## BT_0778 Polyphosphate kinase 2-like protein in Bacteroides thetaiotaomicron

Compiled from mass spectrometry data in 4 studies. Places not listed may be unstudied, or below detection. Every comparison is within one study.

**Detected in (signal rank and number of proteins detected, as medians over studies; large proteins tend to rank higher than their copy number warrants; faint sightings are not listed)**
cultured cells (Bacteroides thetaiotaomicron with Agathobacter rectalis) | rank 680 of 2000 (1 study)
cultured cells | rank 830 of 1900 (4 studies, 610 to 1500)

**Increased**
whole cells of Bacteroides thetaiotaomicron VPI-5482; BT1221 (G6PDH) deletion vs wild type: 7.4× (n=6)
whole cells of Bacteroides thetaiotaomicron VPI-5482; rokA (glucokinase) deletion vs wild type: 6.1× (n=5)
whole cells of Bacteroides thetaiotaomicron VPI-5482; rokA deletion in ppGpp0 background vs ppGpp0 alone: 3.2× (n=6)

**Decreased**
whole cells of Bacteroides thetaiotaomicron VPI-5482; ppGpp0 in rokA deletion vs rokA deletion alone: 1.9× (n=5)